# Arginine and glutamate-rich protein 1 (Arglu1), Mus musculus (entries 1 to 151 of 302)

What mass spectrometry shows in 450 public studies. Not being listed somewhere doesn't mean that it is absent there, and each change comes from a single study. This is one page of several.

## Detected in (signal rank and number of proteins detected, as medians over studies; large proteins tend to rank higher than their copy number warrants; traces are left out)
MH22a cells	no. 340 of 6300 (1 study)
inhibitory forebrain neurons	no. 400 of 3800 (1 study)
bone marrow inflammatory monocytes	no. 650 of 6700 (1 study)
mast cells	no. 660 of 6600 (1 study)
femur	no. 710 of 6200 (1 study)
cardiac outflow tract	no. 760 of 6200 (1 study)
forebrain excitatory neurons	no. 670 of 4700 (1 study)
naive CD4+ T cells	no. 630 of 3800 (3 studies, 630 to 1300)
pelvis	no. 820 of 6100 (1 study)
Hoxb8-FL cells	no. 540 of 2600 (1 study)
spinal cord macrophages	no. 990 of 8400 (1 study)
Neuro-2a cells	no. 910 of 6900 (3 studies, 700 to 1400)
neural progenitor cells	no. 750 of 4600 (2 studies, 650 to 860)
T cells	no. 880 of 6100 (3 studies, 690 to 1700)
hematopoietic progenitor cells	no. 930 of 6600 (1 study)
posterior presomitic mesoderm	no. 990 of 7400 (1 study)
blood basophils	no. 720 of 3700 (1 study)
forearm bone	no. 950 of 6400 (1 study)
leukemia stem cells	no. 970 of 6100 (2 studies, 570 to 1400)
J774A.1 cells	no. 960 of 5900 (1 study)
intestinal epithelial cells	no. 1100 of 7300 (1 study)
skin fibroblasts	no. 930 of 5400 (1 study)
CD4+ T cells	no. 1100 of 6600 (8 studies, middle half 850 to 1500)
pancreatic cancer cells	no. 1100 of 7100 (1 study)
anterior presomitic mesoderm	no. 1100 of 7500 (1 study)
somites	no. 1100 of 7500 (1 study)
CGR8 cells	no. 1000 of 6000 (1 study)
BMA3.1A7 cells	no. 1000 of 5500 (1 study)
embryonic cerebral cortex	no. 1100 of 6200 (2 studies, 880 to 1300)
Paneth cells (Mus musculus with Salmonella enterica)	no. 920 of 4600 (1 study)
activated splenocytes	no. 990 of 5000 (1 study)
Paneth cells	no. 940 of 4600 (1 study)
induced regulatory T cells	no. 880 of 3800 (1 study)
kidney medullary cells	no. 960 of 4200 (1 study)
cerebellum	no. 1200 of 6600 (5 studies, 1000 to 2400)
hepatoma cells	no. 1400 of 8600 (1 study)
blastocyst	no. 1000 of 4400 (3 studies, 750 to 2700)
microglia	no. 1200 of 6100 (8 studies, middle half 760 to 1700)
colon epithelium (Mus musculus with Citrobacter rodentium)	no. 1200 of 6300 (1 study)
primary neurons	no. 1500 of 9200 (1 study)
head	no. 1200 of 5800 (1 study)
cortical neurons	no. 1200 of 5800 (6 studies, 460 to 2900)
neural stem cells	no. 1000 of 4000 (3 studies, 650 to 1700)
intestine	no. 1400 of 7600 (3 studies, 910 to 1600)
pancreatic epithelial cells	no. 1200 of 5400 (1 study)
kidney glomerulus	no. 1500 of 8800 (1 study)
embryo head	no. 1400 of 7400 (1 study)
lung tumor-derived cells	no. 700 of 1800 (1 study)
B cells	no. 1200 of 4700 (2 studies, 180 to 2200)
astrocytes	no. 1300 of 6200 (1 study)
embryo	no. 1300 of 5700 (1 study)
lymph node T cells	no. 1400 of 7000 (1 study)
immortalized macrophages	no. 1200 of 4900 (1 study)
neocortex	no. 1300 of 5100 (1 study)
tendon	no. 1100 of 3600 (1 study)
thymus	no. 1600 of 7900 (2 studies, 1500 to 1700)
Hoxb8 progenitor cells	no. 1200 of 4800 (1 study)
embryonic stem cells	no. 1300 of 4900 (21 studies, middle half 990 to 1700)
forebrain	no. 1600 of 7600 (1 study)
BV-2 cells	no. 1400 of 6100 (4 studies, 360 to 2500)
MEF cells	no. 1300 of 5100 (1 study)
N9 microglia	no. 1500 of 6300 (1 study)
natural killer cells	no. 1200 of 4600 (2 studies, 840 to 1600)
pluripotent stem cells	no. 1600 of 7000 (1 study)
round spermatids	no. 1500 of 6100 (2 studies, 1400 to 1500)
NSC-34 cells	no. 1500 of 6300 (1 study)
spinal cord neural stem cells	no. 1400 of 5400 (1 study)
C2C12 cells	no. 1500 of 6100 (2 studies)
kidney tubules	no. 1500 of 6100 (2 studies, 1300 to 1700)
CD8+ T cells	no. 1600 of 6600 (13 studies, middle half 1100 to 1900)
RAW264.7 cells	no. 1400 of 5100 (4 studies, 440 to 1800)
muscle stem cells	no. 1500 of 5900 (2 studies, 1300 to 1700)
tenocytes	no. 1500 of 6200 (1 study)
glomerular endothelial cells	no. 1200 of 4000 (1 study)
NIH-3T3 cells	no. 1400 of 5300 (6 studies, 960 to 2600)
pancreas	no. 1700 of 7400 (2 studies, 890 to 2500)
fibroblasts	no. 1600 of 6400 (2 studies, 1500 to 1700)
paw skin	no. 1700 of 6900 (2 studies, 1400 to 1900)
glomerulus	no. 1400 of 5100 (4 studies, 1300 to 2100)
striatum	no. 1700 of 7200 (4 studies, 1500 to 4200)
mesangial cells	no. 1200 of 3500 (1 study)
marginal zone B cells	no. 1400 of 4900 (1 study)
splenic marginal zone B cells	no. 1400 of 4900 (1 study)
blood progenitor cells	no. 1900 of 8300 (1 study)
cortical astrocytes	no. 1700 of 6500 (1 study)
oocytes	no. 1500 of 4800 (2 studies, 400 to 2500)
immortalized bone marrow-derived macrophages	no. 1400 of 4300 (4 studies, 1000 to 2000)
tail tendon	no. 1000 of 2300 (1 study)
liver sinusoidal endothelial cells	no. 1700 of 6500 (1 study)
C2C12 myotubes	no. 1600 of 5300 (2 studies, 770 to 2400)
bone marrow	no. 1600 of 5800 (2 studies, 1600 to 1700)
IMG microglial cells	no. 1900 of 7700 (2 studies, 1700 to 2100)
naive CD8+ T cells	no. 1500 of 4700 (2 studies, 1300 to 1600)
cancer-associated fibroblasts	no. 1600 of 5500 (1 study)
gastruloids	no. 1600 of 5000 (1 study)
spleen	no. 1900 of 7500 (9 studies, middle half 1700 to 2100)
muscle-tendon junction	no. 1300 of 3400 (1 study)
dentate gyrus granule cell layer	no. 1300 of 3700 (1 study)
hepatocytes	no. 1600 of 5300 (4 studies, 1300 to 2700)
mIMCD-3 cells	no. 1600 of 5100 (2 studies, 870 to 2300)
cerebral cortex	no. 1800 of 6600 (9 studies, middle half 1500 to 2500)
cortical projection neurons	no. 840 of 1400 (1 study)
heart left ventricle	no. 1400 of 4000 (2 studies, 1300 to 1500)
preCFU-E bone marrow progenitors	no. 1500 of 4400 (1 study)
AML cells	no. 1700 of 5600 (1 study)
spermatogonia	no. 1700 of 5900 (2 studies, 1200 to 2300)
bEnd.3 cells	no. 1700 of 5300 (2 studies, 1600 to 1700)
LLC cells	no. 1700 of 5500 (1 study)
neural retina	no. 1700 of 5300 (1 study)
retina	no. 1500 of 4500 (10 studies, middle half 1400 to 1900)
sublingual gland	no. 1400 of 3900 (1 study)
AML12 cells	no. 1800 of 5800 (2 studies, 1300 to 2300)
activated CD4+ T cells	no. 1600 of 4600 (2 studies, 990 to 2200)
embryonic fibroblasts	no. 1900 of 6400 (19 studies, middle half 1200 to 2300)
cortical GFP-negative cells	no. 1600 of 4700 (1 study)
morula	no. 1600 of 4300 (2 studies, 1500 to 1700)
lung neutrophils	no. 1500 of 3800 (1 study)
macrophages	no. 1800 of 5500 (2 studies, 1500 to 2100)
spinal cord stem cell cultures	no. 1700 of 4900 (1 study)
cardiac endothelial cells	no. 1100 of 2100 (1 study)
Ba/F3 cells	no. 1800 of 5300 (2 studies, 1500 to 2000)
diaphragm	no. 1900 of 6100 (1 study)
intestinal organoids	no. 1800 of 5300 (2 studies, 1700 to 1800)
pancreatic islets	no. 2100 of 7200 (4 studies, 1700 to 4800)
MIN6 cells	no. 1300 of 3000 (1 study)
visceral adipose tissue	no. 2000 of 6300 (2 studies, 1700 to 2300)
hippocampal CA pyramidal cell layer	no. 1500 of 3800 (1 study)
circle of Willis	no. 1600 of 4000 (1 study)
dorsal root ganglion	no. 2300 of 7900 (3 studies, 1600 to 3600)
B16-F10 cells	no. 2200 of 7400 (1 study)
RIL-175 cells	no. 1100 of 1900 (1 study)
testis	no. 2200 of 7200 (5 studies, 850 to 3600)
preosteoclasts	no. 1900 of 5600 (1 study)
bone marrow-derived macrophages	no. 2100 of 6300 (6 studies, 1300 to 3700)
Hepa 1-6 cells	no. 2300 of 7800 (1 study)
spinal cord	no. 1900 of 5400 (2 studies, 950 to 2900)
midbrain	no. 1900 of 5100 (1 study)
hippocampus	no. 2000 of 5500 (16 studies, middle half 1500 to 2500)
spleen B cells	no. 2000 of 5900 (2 studies, 1700 to 2400)
ovary	no. 2200 of 6900 (2 studies, 1800 to 2700)
splenic red pulp macrophages	no. 2100 of 6400 (1 study)
brain endothelial cells	no. 1600 of 3700 (4 studies, 480 to 4200)
sciatic nerve	no. 2300 of 7100 (2 studies)
cultured microglia	no. 2300 of 7000 (1 study)
skeletal muscle	no. 1900 of 5100 (4 studies, 1200 to 4900)
colon epithelial cells	no. 2200 of 6800 (3 studies, 1500 to 2900)
Th2 cells	no. 2300 of 7200 (2 studies, 2100 to 2500)
B16 cells	no. 2100 of 5600 (1 study)
cortical thymic epithelial cells	no. 1500 of 2900 (1 study)
nucleus pulposus	no. 1800 of 4300 (1 study)
subcutaneous adipose tissue	no. 2200 of 6200 (2 studies, 2100 to 2300)